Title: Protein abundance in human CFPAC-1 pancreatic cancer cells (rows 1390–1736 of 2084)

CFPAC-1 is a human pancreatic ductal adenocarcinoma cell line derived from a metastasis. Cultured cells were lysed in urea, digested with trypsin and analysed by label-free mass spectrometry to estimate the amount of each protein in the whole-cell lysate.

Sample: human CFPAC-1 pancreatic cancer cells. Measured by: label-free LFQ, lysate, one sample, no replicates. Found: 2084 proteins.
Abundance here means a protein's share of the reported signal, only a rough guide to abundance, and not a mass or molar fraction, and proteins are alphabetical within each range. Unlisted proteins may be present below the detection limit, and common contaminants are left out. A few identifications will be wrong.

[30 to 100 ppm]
ABHD11 (sn-1-specific diacylglycerol lipase ABHD11); ACOT13 (Acyl-coenzyme A thioesterase 13); AFDN (Afadin); AKR1C2 (Aldo-keto reductase family 1 member C2); AP3D1 (AP-3 complex subunit delta-1); ARFGAP2 (ADP-ribosylation factor GTPase-activating protein 2); ARL3 (ADP-ribosylation factor-like protein 3); ATP1B3 (Sodium/potassium-transporting ATPase subunit beta-3); BAG3 (BAG family molecular chaperone regulator 3); BAX (Apoptosis regulator BAX); BIN1 (Myc box-dependent-interacting protein 1); CBFB (Core-binding factor subunit beta); CBX1 (Chromobox protein homolog 1); CCDC124 (Coiled-coil domain-containing protein 124); CCN1 (CCN family member 1); CDC5L (Cell division cycle 5-like protein); CHMP1A (Charged multivesicular body protein 1a); CIRBP (Cold-inducible RNA-binding protein); CISD2 (CDGSH iron-sulfur domain-containing protein 2); CLDN4/CLDN9/CLDN6 (Claudin-4); CNOT1 (CCR4-NOT transcription complex subunit 1).
CPD (Carboxypeptidase D); CRK (Adapter molecule crk); CRKL (Crk-like protein); DARS2 (Aspartate--tRNA ligase, mitochondrial); DCAF7 (DDB1- and CUL4-associated factor 7); DCTN3 (Dynactin subunit 3); DCUN1D1 (DCN1-like protein 1); DCXR (L-xylulose reductase); DDX42 (ATP-dependent RNA helicase DDX42); DHCR24 (Delta(24)-sterol reductase); DLG1/DLG4 (Disks large homolog 1); DYNC1LI1 (Cytoplasmic dynein 1 light intermediate chain 1); EDC4 (Enhancer of mRNA-decapping protein 4); EPS8 (Epidermal growth factor receptor kinase substrate 8); ERBIN (Erbin); ERGIC1 (Endoplasmic reticulum-Golgi intermediate compartment protein 1); ESRP1/ESRP2 (Epithelial splicing regulatory protein 1); FAF1 (FAS-associated factor 1); FLOT2 (Flotillin-2); FUT8 (Alpha-(1,6)-fucosyltransferase); GBF1 (Golgi-specific brefeldin A-resistance guanine nucleotide exchange factor 1).
GET3 (ATPase GET3); GNAI3 (Guanine nucleotide-binding protein G(i) subunit alpha-3); GNPNAT1 (Glucosamine 6-phosphate N-acetyltransferase); GPD2 (Glycerol-3-phosphate dehydrogenase, mitochondrial); GPRC5A (Retinoic acid-induced protein 3); GRN (Progranulin); GTF2I (General transcription factor II-I); HEXA (Beta-hexosaminidase subunit alpha); HEXB (Beta-hexosaminidase subunit beta); HIBADH (3-hydroxyisobutyrate dehydrogenase, mitochondrial); HLA-DRA/HLA-DQA2 (HLA class II histocompatibility antigen, DR alpha chain); HMBS (Porphobilinogen deaminase); HMGCL (Hydroxymethylglutaryl-CoA lyase, mitochondrial); HMGN2/HMGN3 (Non-histone chromosomal protein HMG-17); HMOX2 (Heme oxygenase 2); HSD17B12 (Very-long-chain 3-oxoacyl-CoA reductase); HSDL2 (Hydroxysteroid dehydrogenase-like protein 2); IFI35 (Interferon-induced 35 kDa protein); ISOC1 (Isochorismatase domain-containing protein 1); KLK6 (Kallikrein-6); KRAS (GTPase KRas).
LACTB (Serine beta-lactamase-like protein LACTB, mitochondrial); LAMP2 (Lysosome-associated membrane glycoprotein 2); LARP1/LARP1B (La-related protein 1); LARP4B (La-related protein 4B); LBR (Delta(14)-sterol reductase LBR); LETM1 (Mitochondrial proton/calcium exchanger protein); LIMS1/LIMS3 (LIM and senescent cell antigen-like-containing domain protein 1); LIN7C/LIN7A/LIN7B (Protein lin-7 homolog C); LSM4 (U6 snRNA-associated Sm-like protein LSm4); LSM6 (U6 snRNA-associated Sm-like protein LSm6); MAL2 (Protein MAL2); MCTS1 (Malignant T-cell-amplified sequence 1); METAP2 (Methionine aminopeptidase 2); MGST1 (Microsomal glutathione S-transferase 1); MICOS13 (MICOS complex subunit MIC13); MOB4 (MOB-like protein phocein); MRPL1 (Large ribosomal subunit protein uL1m); MSH2 (DNA mismatch repair protein Msh2); MTDH (Protein LYRIC); MTREX (Exosome RNA helicase MTR4); MTX2 (Metaxin-2).
MUC5AC (Mucin-5AC); MYDGF (Myeloid-derived growth factor); NAA10 (N-alpha-acetyltransferase 10); NAA50 (N-alpha-acetyltransferase 50); NDRG1 (Protein NDRG1); NDUFAB1 (Acyl carrier protein, mitochondrial); NDUFS1 (NADH-ubiquinone oxidoreductase 75 kDa subunit, mitochondrial); NHERF2 (Na(+)/H(+) exchange regulatory cofactor NHE-RF2); NIT1 (Deaminated glutathione amidase); NOL3 (Nucleolar protein 3); NOP56 (Nucleolar protein 56); NUP153 (Nuclear pore complex protein Nup153); NUP50 (Nuclear pore complex protein Nup50); OCIAD1 (OCIA domain-containing protein 1); PAPSS2 (Bifunctional 3'-phosphoadenosine 5'-phosphosulfate synthase 2); PCK2/PCK1 (Phosphoenolpyruvate carboxykinase [GTP], mitochondrial); PCNP (PEST proteolytic signal-containing nuclear protein); PDXDC1/PDXDC2P (Pyridoxal-dependent decarboxylase domain-containing protein 1); PGM2L1 (Glucose 1,6-bisphosphate synthase); PIR (Pirin); PMPCA (Mitochondrial-processing peptidase subunit alpha).
PNN (Pinin); PPAT (Amidophosphoribosyltransferase); PPP1CC (Serine/threonine-protein phosphatase PP1-gamma catalytic subunit); PPP1R2/PPP1R2B (Protein phosphatase inhibitor 2); PRKAR2A (cAMP-dependent protein kinase type II-alpha regulatory subunit); PSMD9 (26S proteasome non-ATPase regulatory subunit 9); PTBP3/PTBP2 (Polypyrimidine tract-binding protein 3); PTMS (Parathymosin); PTPA (Serine/threonine-protein phosphatase 2A activator); PTPN1 (Tyrosine-protein phosphatase non-receptor type 1); PUDP (Pseudouridine-5'-phosphatase); RAB18 (Ras-related protein Rab-18); RAB21 (Ras-related protein Rab-21); RAB8A/RAB3B/RAB3C (Ras-related protein Rab-8A); RAC2 (Ras-related C3 botulinum toxin substrate 2); RAE1 (mRNA export factor RAE1); RAP1GDS1 (Rap1 GTPase-GDP dissociation stimulator 1); RAP2B (Ras-related protein Rap-2b); RBM25 (RNA-binding protein 25); RBMS2 (RNA-binding motif, single-stranded-interacting protein 2); RELA (Transcription factor p65).
RER1 (Protein RER1); RFC2 (Replication factor C subunit 2); RFC4 (Replication factor C subunit 4); RHEB (GTP-binding protein Rheb); RNPS1 (RNA-binding protein with serine-rich domain 1); RO60 (RNA-binding protein RO60); ROCK2 (Rho-associated protein kinase 2); RPA3 (Replication protein A 14 kDa subunit); RPS6KA3/RPS6KA6/MASTL/… (Ribosomal protein S6 kinase alpha-3); RRAS (Ras-related protein R-Ras); RRM1 (Ribonucleoside-diphosphate reductase large subunit); SCAMP3 (Secretory carrier-associated membrane protein 3); SCARB2 (Lysosome membrane protein 2); SCCPDH (Saccharopine dehydrogenase-like oxidoreductase); SEC11A/SEC11B (Signal peptidase complex catalytic subunit SEC11A); SF3B5 (Splicing factor 3B subunit 5); SF3B6 (Splicing factor 3B subunit 6); SGTA (Small glutamine-rich tetratricopeptide repeat-containing protein alpha); SH3BGRL (Adapter SH3BGRL); SH3GLB1 (Endophilin-B1); SHMT1 (Serine hydroxymethyltransferase, cytosolic).
SHTN1 (Shootin-1); SLC25A1 (Tricarboxylate transport protein, mitochondrial); SMAP (Small acidic protein); SNRNP40 (U5 small nuclear ribonucleoprotein 40 kDa protein); SNW1 (SNW domain-containing protein 1); SNX12 (Sorting nexin-12); SNX5 (Sorting nexin-5); SON (Protein SON); SPTLC1 (Serine palmitoyltransferase 1); SRP54 (Signal recognition particle subunit SRP54); SRPRA (Signal recognition particle receptor subunit alpha); SRSF11 (Serine/arginine-rich splicing factor 11); SSR3 (Translocon-associated protein subunit gamma); SUCLA2 (Succinate--CoA ligase [ADP-forming] subunit beta, mitochondrial); SULT1A4/SULT1A3/SULT1A1 (Sulfotransferase 1A4); SYAP1 (Synapse-associated protein 1); TBCE/CHTF18 (Tubulin-specific chaperone E); TINAGL1 (Tubulointerstitial nephritis antigen-like); TM9SF2 (Transmembrane 9 superfamily member 2); TMA7 (Translation machinery-associated protein 7); TNPO3 (Transportin-3).
TOMM6 (Mitochondrial import receptor subunit TOM6 homolog); TRA2A (Transformer-2 protein homolog alpha); TRMT10C (tRNA methyltransferase 10 homolog C); TSFM (Elongation factor Ts, mitochondrial); TSNAX (Translin-associated protein X); TSTD1 (Thiosulfate:glutathione sulfurtransferase); TTC1/TBC1D2 (Tetratricopeptide repeat protein 1); UMPS (Uridine 5'-monophosphate synthase); UNC45A (Protein unc-45 homolog A); UQCRB (Cytochrome b-c1 complex subunit 7); USP9X/USP9Y (Ubiquitin carboxyl-terminal hydrolase 9X); VAPA (Vesicle-associated membrane protein-associated protein A); VPS4B/FIGNL1 (Vacuolar protein sorting-associated protein 4B); XPO7/RANBP17 (Exportin-7); XPOT (Exportin-T); YTHDF3 (YTH domain-containing family protein 3); ZMPSTE24 (CAAX prenyl protease 1 homolog); ZNF207 (BUB3-interacting and GLEBS motif-containing protein ZNF207); ZRANB2 (Zinc finger Ran-binding domain-containing protein 2).

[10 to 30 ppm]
ACAD9 (Complex I assembly factor ACAD9, mitochondrial); ADD1/ADD2 (Alpha-adducin); AK1/AK5 (Adenylate kinase isoenzyme 1); AP2M1 (AP-2 complex subunit mu); ARFGEF2 (Brefeldin A-inhibited guanine nucleotide-exchange protein 2); ARL6IP5 (PRA1 family protein 3); ASNS (Asparagine synthetase [glutamine-hydrolyzing]); ATP6V0D1 (V-type proton ATPase subunit d 1); ATP6V1B2/ATP6V1B1 (V-type proton ATPase subunit B, brain isoform); BAIAP2L1 (BAR/IMD domain-containing adapter protein 2-like 1); BCAR1/NEDD9 (Breast cancer anti-estrogen resistance protein 1); BCAS2 (Pre-mRNA-splicing factor SPF27); BCAT2 (Branched-chain-amino-acid aminotransferase, mitochondrial); BRIX1 (Ribosome biogenesis protein BRX1 homolog); CCDC43 (Coiled-coil domain-containing protein 43); CDA (Cytidine deaminase); CDCP1 (CUB domain-containing protein 1); CDKN2AIPNL (CDKN2AIP N-terminal-like protein); CHD4/CHD5/CHD3 (Chromodomain-helicase-DNA-binding protein 4); CHMP2A (Charged multivesicular body protein 2a); CHMP2B (Charged multivesicular body protein 2b); CHMP5 (Charged multivesicular body protein 5); CHORDC1 (Cysteine and histidine-rich domain-containing protein 1); CHP1 (Calcineurin B homologous protein 1); CIAO1 (Probable cytosolic iron-sulfur protein assembly protein CIAO1).
COPG2 (Coatomer subunit gamma-2); COPS2 (COP9 signalosome complex subunit 2); COPS6 (COP9 signalosome complex subunit 6); COPS7B (COP9 signalosome complex subunit 7b); COPS9 (COP9 signalosome complex subunit 9); CPOX (Oxygen-dependent coproporphyrinogen-III oxidase, mitochondrial); CSK/MATK (Tyrosine-protein kinase CSK); CTSA (Lysosomal protective protein); CYB5R1 (NADH-cytochrome b5 reductase 1); CZIB (CXXC motif containing zinc binding protein); DBI (Acyl-CoA-binding protein); DCPS (m7GpppX diphosphatase); DDX23 (Probable ATP-dependent RNA helicase DDX23); DDX27 (Probable ATP-dependent RNA helicase DDX27); DMBT1 (Scavenger receptor cysteine-rich domain-containing protein DMBT1); DYNC1LI2 (Cytoplasmic dynein 1 light intermediate chain 2); EBP (3-beta-hydroxysteroid-Delta(8),Delta(7)-isomerase); ECPAS (Proteasome adapter and scaffold protein ECM29); EEA1 (Early endosome antigen 1); EIF2B1 (Translation initiation factor eIF2B subunit alpha); EMD (Emerin); ERGIC3 (Endoplasmic reticulum-Golgi intermediate compartment protein 3); ERLIN1 (Erlin-1); FAM162A (Protein FAM162A); FKBP8 (Peptidyl-prolyl cis-trans isomerase FKBP8).
FNTA (Protein farnesyltransferase/geranylgeranyltransferase type-1 subunit alpha); FUBP3 (Far upstream element-binding protein 3); GALM (Galactose mutarotase); GALNT7 (N-acetylgalactosaminyltransferase 7); GAR1 (H/ACA ribonucleoprotein complex subunit 1); GBE1 (1,4-alpha-glucan-branching enzyme); GLB1 (Beta-galactosidase); GNS (N-acetylglucosamine-6-sulfatase); GPHN (Gephyrin); GYG1 (Glycogenin-1); H1-2/H1-1/H1-6 (Histone H1.2); H2AC21 (Histone H2A type 2-B); HAT1 (Histone acetyltransferase type B catalytic subunit); HERC4 (Probable E3 ubiquitin-protein ligase HERC4); HM13 (Signal peptide peptidase); HMGN1 (Non-histone chromosomal protein HMG-14); HP1BP3 (Heterochromatin protein 1-binding protein 3); HSD17B11 (Estradiol 17-beta-dehydrogenase 11); IFI16/PYHIN1 (Gamma-interferon-inducible protein 16); IVD (Isovaleryl-CoA dehydrogenase, mitochondrial); KPNA1 (Importin subunit alpha-5); KYAT3 (Kynurenine--oxoglutarate transaminase 3); LSM12 (Protein LSM12); LSR (Lipolysis-stimulated lipoprotein receptor); MCU (Calcium uniporter protein, mitochondrial).
MGLL (Monoglyceride lipase); MIEN1 (Migration and invasion enhancer 1); MISP (Mitotic interactor and substrate of PLK1); MLEC (Malectin); MYO18A (Unconventional myosin-XVIIIa); NAE1 (NEDD8-activating enzyme E1 regulatory subunit); NAGK (N-acetyl-D-glucosamine kinase); NDUFA9 (NADH dehydrogenase [ubiquinone] 1 alpha subcomplex subunit 9, mitochondrial); NDUFV1 (NADH dehydrogenase [ubiquinone] flavoprotein 1, mitochondrial); NFKB2 (Nuclear factor NF-kappa-B p100 subunit); NLN (Neurolysin, mitochondrial); NPC2 (NPC intracellular cholesterol transporter 2); NSDHL (Sterol-4-alpha-carboxylate 3-dehydrogenase, decarboxylating); NUFIP2 (FMR1-interacting protein NUFIP2); NUMB (Protein numb homolog); NUP205 (Nuclear pore complex protein Nup205); NXN (Nucleoredoxin); OGFR (Opioid growth factor receptor); OXSR1 (Serine/threonine-protein kinase OSR1); PDCD4 (Programmed cell death protein 4); PEF1 (Peflin); PGM3 (Phosphoacetylglucosamine mutase); PGP (Glycerol-3-phosphate phosphatase); PKN2 (Serine/threonine-protein kinase N2); PKP2 (Plakophilin-2).
PMVK (Phosphomevalonate kinase); POFUT1 (GDP-fucose protein O-fucosyltransferase 1); PPP2R5E (Serine/threonine-protein phosphatase 2A 56 kDa regulatory subunit epsilon isoform); PQBP1 (Polyglutamine-binding protein 1); PRKCA/PRKCB (Protein kinase C alpha type); PROM1 (Prominin-1); PRPF4 (U4/U6 small nuclear ribonucleoprotein Prp4); PRPF6 (Pre-mRNA-processing factor 6); PURA (Transcriptional activator protein Pur-alpha); PYCR1 (Pyrroline-5-carboxylate reductase 1, mitochondrial); PYCR2 (Pyrroline-5-carboxylate reductase 2); PYM1 (Partner of Y14 and mago); RAB35 (Ras-related protein Rab-35); RALA (Ras-related protein Ral-A); RBM3 (RNA-binding protein 3); RDH11 (Retinol dehydrogenase 11); RPA2 (Replication protein A 32 kDa subunit); RRP12 (RRP12-like protein); SAR1B (Small COPII coat GTPase SAR1B); SART3 (Spliceosome associated factor 3, U4/U6 recycling protein); SDCBP (Syntenin-1); SDF2L1 (Stromal cell-derived factor 2-like protein 1); SEC14L2/SEC14L3 (SEC14-like protein 2); SEMA4B (Semaphorin-4B); SEPHS1 (Selenide, water dikinase 1).
SEPTIN8 (Septin-8); SETD3 (Actin-histidine N-methyltransferase); SLC1A5 (Neutral amino acid transporter B(0)); SLC25A13 (Electrogenic aspartate/glutamate antiporter SLC25A13, mitochondrial); SMARCA5 (SWI/SNF-related matrix-associated actin-dependent regulator of chromatin subfamily A member 5); SMNDC1 (Survival of motor neuron-related-splicing factor 30); SMU1 (WD40 repeat-containing protein SMU1); SP100/SP140L (Nuclear autoantigen Sp-100); SPTLC2 (Serine palmitoyltransferase 2); SRP19 (Signal recognition particle 19 kDa protein); ST14 (Suppressor of tumorigenicity 14 protein); SYPL1 (Synaptophysin-like protein 1); TACO1 (Translational activator of cytochrome c oxidase 1); TATDN1 (Deoxyribonuclease TATDN1); THOC2 (THO complex subunit 2); TIMM9 (Mitochondrial import inner membrane translocase subunit Tim9); TIMP1 (Metalloproteinase inhibitor 1); TNFAIP2 (Tumor necrosis factor alpha-induced protein 2); TOR1AIP1 (Torsin-1A-interacting protein 1); TP53BP1 (TP53-binding protein 1); TPP2 (Tripeptidyl-peptidase 2); TRIP10 (Cdc42-interacting protein 4); TRIP13 (Pachytene checkpoint protein 2 homolog); UBA3 (NEDD8-activating enzyme E1 catalytic subunit); UBE2L6 (Ubiquitin/ISG15-conjugating enzyme E2 L6).
UBE2V2 (Ubiquitin-conjugating enzyme E2 variant 2); UFC1 (Ubiquitin-fold modifier-conjugating enzyme 1); UFD1 (Ubiquitin recognition factor in ER-associated degradation protein 1); UFL1 (E3 UFM1-protein ligase 1); VTA1 (Vacuolar protein sorting-associated protein VTA1 homolog); WASF2/WASF3 (Actin-binding protein WASF2); WDR12 (Ribosome biogenesis protein WDR12); XPO5 (Exportin-5); ZC3H15 (Zinc finger CCCH domain-containing protein 15); ZC3HAV1 (Zinc finger CCCH-type antiviral protein 1).